== Polar metabolites and lipids in serum of male C57BL/6J mice after cervical dislocation ==

Blood was collected from fasted adult male C57BL/6J mice right after euthanasia by cervical dislocation, a method that uses no anesthetic drug. Serum was extracted with organic solvents. Small molecules and some phospholipids were measured by HILIC LC-MS in negative ion mode.

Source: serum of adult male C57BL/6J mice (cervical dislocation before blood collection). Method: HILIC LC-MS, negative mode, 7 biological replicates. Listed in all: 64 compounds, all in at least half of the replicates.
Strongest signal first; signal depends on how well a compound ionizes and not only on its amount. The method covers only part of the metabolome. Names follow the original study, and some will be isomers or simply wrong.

- Oleic acid
- Lactic acid
- Palmitic acid
- myo-Inositol
- PI 38:4
- Stearic acid
- Taurine
- Citric acid
- Leucine or Isoleucine
- Glutamine
- Valine
- Phenylalanine
- Malic acid
- Succinic acid
- PC 34:2
- Tryptophan
- Alanine
- Acetoacetic acid
- Histidine
- Tyrosine
- PE 38:6
- PC 38:6
- Uridine
- Xanthine
- Arginine
- PC 36:4
- N-Acetylornithine
- 2-Oxoglutaric acid
- Proline
- PE 38:4
- Serine
- Methionine
- PE O-38:6
- PE 40:6
- PE O-40:6
- Glycine
- Threonine
- PS 40:6
- Citrulline
- Pantothenic acid
- Uracil
- Gluconic acid
- Asparagine
- Lysine
- Glycerol 3-phosphate
- Glutamic acid
- Ornithine
- Glutathione disulfide
- Xanthosine
- Hypoxanthine
- AMP
- Adenine
- 4-Aminobenzoic acid or Anthranilic acid
- Ribulose 5-phosphate or Ribose 5-phosphate
- Hexose phosphate
- PS 38:4
- Aspartic acid
- ADP
- Guanine
- Glutathione
- 3-Phosphoglyceric acid
- NAD+
- Phosphocreatine
- ATP

Free fatty acids (oleic, palmitic, stearic), lactate and myo-inositol are among the highest-ranked, along with a phosphatidylinositol. Intracellular high-energy compounds such as ATP, phosphocreatine and NAD+ rank at the bottom, as expected for an extracellular fluid. Peak areas also depend on how readily each compound ionizes, so ranks are only a rough guide to amount.